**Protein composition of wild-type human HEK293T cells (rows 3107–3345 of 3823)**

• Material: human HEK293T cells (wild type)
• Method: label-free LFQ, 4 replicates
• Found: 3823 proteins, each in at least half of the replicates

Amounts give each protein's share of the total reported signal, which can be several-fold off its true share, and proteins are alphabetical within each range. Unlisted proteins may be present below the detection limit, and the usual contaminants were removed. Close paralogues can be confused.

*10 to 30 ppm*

| symbol | protein id |
| --- | --- |
| AFG2A | Q8NB90 |
| ANKLE2 | Q86XL3 |
| APLP2 | Q06481 |
| ATG7 | O95352 |
| ATP11C | A0A067XG54 |
| AURKA | O14965 |
| BTAF1 | O14981 |
| CAP2 | P40123 |
| CHMP6 | Q96FZ7 |
| CLCC1 | Q96S66 |
| CLN6 | Q9NWW5 |
| CRLF3 | Q8IUI8 |
| DHRS7B | Q6IAN0 |
| DPCD | Q9BVM2 |
| DYNC2LI1 | Q8TCX1 |
| EIF4ENIF1 | Q9NRA8 |
| EPS15 | P42566 |
| FASTKD2 | Q9NYY8 |
| FKBP15 | Q5T1M5 |
| GGA2 | Q9UJY4 |
| GLIPR2 | Q9H4G4 |
| GPC4 | O75487 |
| HTRA2 | O43464 |
| INCENP | Q9NQS7 |
| KDM3A | Q9Y4C1 |
| KDM5C | P41229 |
| KGD4 | P82909 |
| LTN1 | O94822 |
| MCAT | Q8IVS2 |
| NSMCE3 | Q96MG7 |
| OSBPL8 | Q9BZF1 |
| OXA1L | Q15070 |
| PAK1IP1 | Q9NWT1 |
| PDK3 | Q15120 |
| POLR3C | Q9BUI4 |
| PPCS | Q9HAB8 |
| PRPF39 | Q86UA1 |
| PTBP3 | O95758 |
| RANGRF | Q9HD47 |
| RNF113A | O15541 |
| RNF214 | Q8ND24 |
| RPTOR | Q8N122 |
| SFSWAP | Q12872 |
| SIRT5 | Q9NXA8 |
| SMPD4 | Q9NXE4 |
| SNRNP27 | Q8WVK2 |
| SULT1A1/SULT1A2/SULT1A4/… | P50225 |
| TFB1M | Q8WVM0 |
| TJP2 | Q9UDY2 |
| TRMT2A | Q8IZ69 |
| TUT4 | Q5TAX3 |
| UACA | Q9BZF9 |
| UTP25 | Q68CQ4 |
| VPS26B | Q4G0F5 |
| WIZ | O95785 |
| YME1L1 | Q96TA2 |
| YTHDF1 | Q9BYJ9 |
| ZNG1B/ZNG1E/ZNG1C | Q8IUF1 |

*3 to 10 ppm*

| gene | accession |
| --- | --- |
| ABCB7 | O75027 |
| ABCF3 | Q9NUQ8 |
| ACSF3 | Q4G176 |
| ACSS1 | Q9NUB1 |
| AKT3 | Q9Y243 |
| ALDH1L1 | O75891 |
| ANAPC1 | Q9H1A4 |
| ANKZF1 | Q9H8Y5 |
| ARMCX3 | Q9UH62 |
| ASCC1 | Q8N9N2 |
| ASCC2 | Q9H1I8 |
| ATAD2 | Q6PL18 |
| ATG9A | Q7Z3C6 |
| ATP6AP2 | O75787 |
| BCR | P11274 |
| BLOC1S2 | Q6QNY1 |
| BLOC1S3 | Q6QNY0 |
| C1orf52 | Q8N6N3 |
| CASP6 | P55212 |
| CCDC85C | A6NKD9 |
| CCDC93 | Q567U6 |
| CDC16 | Q13042 |
| CDC23 | Q9UJX2 |
| CEP43 | O95684 |
| CEP97 | Q8IW35 |
| CHCHD5 | Q9BSY4 |
| CIT | O14578 |
| CNN2 | Q99439 |
| CNOT3 | O75175 |
| COG4 | Q9H9E3 |
| CRAT | P43155 |
| CTCF | P49711 |
| CTDSPL2 | Q05D32 |
| CXorf38 | Q8TB03 |
| DAXX | Q9UER7 |
| DBI | P07108 |
| DCTD | P32321 |
| DCUN1D1 | Q96GG9 |
| DHRS11 | Q6UWP2 |
| DIAPH2 | O60879 |
| DMAP1 | Q9NPF5 |
| DNAJB6/DNAJB8 | O75190 |
| DSN1 | Q9H410 |
| DTD1 | Q8TEA8 |
| DUSP12 | Q9UNI6 |
| DYNLT1 | P63172 |
| ECHDC1 | Q9NTX5 |
| ECSIT | Q9BQ95 |
| EHMT1 | Q9H9B1 |
| EIF2D | P41214 |
| EIPR1 | Q53HC9 |
| ELOA | Q14241 |
| EPPK1 | P58107 |
| ERAL1 | O75616 |
| ESF1 | Q9H501 |
| ESS2 | Q96DF8 |
| EXOC6 | Q8TAG9 |
| EZH2 | Q15910 |
| FAIM | Q9NVQ4 |
| FNDC3A | Q9Y2H6 |
| FNTB | P49356 |
| GALNT1 | Q10472 |
| GALNT7 | Q86SF2 |
| GID8 | Q9NWU2 |
| GOSR1 | O95249 |
| GTF2A2 | P52657 |
| GTF2E1 | P29083 |
| HAUS4 | Q9H6D7 |
| HOOK3 | Q86VS8 |
| HOXB9 | P17482 |
| HSD17B11 | Q8NBQ5 |
| HSF1 | Q00613 |
| IMP4 | Q96G21 |
| IQGAP3 | Q86VI3 |
| IRAK1 | P51617 |
| KIF21A | Q7Z4S6 |
| KIN | O60870 |
| LAMC1 | P11047 |
| LCLAT1 | Q6UWP7 |
| LIMS1 | P48059 |
| LRATD2 | Q96KN1 |
| LRRFIP2 | Q9Y608 |
| LUZP1 | Q86V48 |
| MAP4K5 | Q9Y4K4 |
| MAP7 | Q14244 |
| MAP7D3 | Q8IWC1 |
| MCM3AP | O60318 |
| METTL13 | Q8N6R0 |
| METTL16 | Q86W50 |
| MIER1 | Q8N108 |
| MKLN1 | Q9UL63 |
| MORC3 | Q14149 |
| MPP1 | Q00013 |
| MRGBP | Q9NV56 |
| MRPL32 | Q9BYC8 |
| MRPS15 | P82914 |
| NAA30 | Q147X3 |
| NAF1 | Q96HR8 |
| NARS2 | Q96I59 |
| NCAM1 | P13591 |
| NCKIPSD | Q9NZQ3 |
| NDUFB7 | P17568 |
| NECAP1 | Q8NC96 |
| NEK7 | Q8TDX7 |
| NRF1 | Q16656 |
| NSMCE2 | Q96MF7 |
| OCLN | Q16625 |
| PALS1 | Q8N3R9 |
| PCNT | O95613 |
| PDLIM3 | Q53GG5 |
| PHF10 | Q8WUB8 |
| PHIP | Q8WWQ0 |
| PI4KA | P42356 |
| PIBF1 | Q8WXW3 |
| PIK3R4 | Q99570 |
| PLXNB2 | O15031 |
| PML | P29590 |
| PNKD | Q8N490 |
| POLB | P06746 |
| POLE | Q07864 |
| POLR2I | P36954 |
| POM121C/POM121 | A8CG34 |
| PPP2R5E | Q16537 |
| PRKCD | Q05655 |
| PRXL2A | Q9BRX8 |
| PSMG4 | Q5JS54 |
| RAB2B | Q8WUD1 |
| RAB5B | P61020 |
| RABL3 | Q5HYI8 |
| RAD54L2 | Q9Y4B4 |
| RADX | Q6NSI4 |
| RAI14 | Q9P0K7 |
| RALGAPB | Q86X10 |
| RBBP9 | O75884 |
| RIOK1 | Q9BRS2 |
| RMND5A | Q9H871 |
| RNF7 | Q9UBF6 |
| RPS10-NUDT3 | S4R435 |
| SCAF11 | Q99590 |
| SCRN3 | Q0VDG4 |
| SETD1A | O15047 |
| SLAIN1 | Q8ND83 |
| SLC39A7 | Q92504 |
| SNF8 | Q96H20 |
| SP1 | P08047 |
| SPAG7 | O75391 |
| SRPK2 | P78362 |
| STAT5B/STAT5A | P51692 |
| STOM | P27105 |
| STX16 | O14662 |
| SUGP1 | Q8IWZ8 |
| TAF10 | Q12962 |
| TAF5L | O75529 |
| TAOK1 | Q7L7X3 |
| TBK1 | Q9UHD2 |
| TBP/TBPL2 | P20226 |
| TERF2 | Q15554 |
| THOC7 | Q6I9Y2 |
| TMEM70 | Q9BUB7 |
| TMF1 | P82094 |
| TOR1AIP2 | Q8NFQ8 |
| TTC28 | Q96AY4 |
| UBE4A | Q14139 |
| UBE4B | O95155 |
| UBXN6 | Q9BZV1 |
| UNK | Q9C0B0 |
| URI1 | O94763 |
| USP11 | P51784 |
| UTP3 | Q9NQZ2 |
| VPS26C | O14972 |
| VPS51 | Q9UID3 |
| WDR11 | Q9BZH6 |
| XRCC4 | Q13426 |
| XRN1 | Q8IZH2 |
| YPEL5 | P62699 |
| YTHDC2 | Q9H6S0 |
| ZFP91 | Q96JP5 |
| ZHX2 | Q9Y6X8 |
| ZNF330 | Q9Y3S2 |
| ZNF629 | Q9UEG4 |
| ZWINT | O95229 |